# Gcfc2, GC-rich sequence DNA-binding factor 2, Rattus norvegicus [A0A8I6AVA2]

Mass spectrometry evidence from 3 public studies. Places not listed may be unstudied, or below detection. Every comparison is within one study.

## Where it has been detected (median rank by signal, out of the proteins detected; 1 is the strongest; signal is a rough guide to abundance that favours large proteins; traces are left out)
  INS-1E cells  rank 3900 of 10000 (1 study)
  heart primordium  rank 4400 of 7200 (1 study)

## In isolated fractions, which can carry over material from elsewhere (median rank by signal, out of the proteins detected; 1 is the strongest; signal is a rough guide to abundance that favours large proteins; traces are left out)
  INS-1E cells, nucleus  rank 2300 of 9300 (1 study)

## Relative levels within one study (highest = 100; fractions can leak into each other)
  fractions of INS-1E cells: nucleus 100, membranes 55, whole 44, cytoplasm 36

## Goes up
  membrane-enriched fraction of rat L6 myoblast cell line differentiated into myotubes; 3 days of differentiation vs undifferentiated myoblasts: 1.3x (n=3)

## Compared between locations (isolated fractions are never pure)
  Rattus norvegicus INS-1E cells; cytoplasm vs total lysate: 1.5x lower (n=3)
  Rattus norvegicus INS-1E cells; nucleus vs total lysate: 2.2x higher (n=3)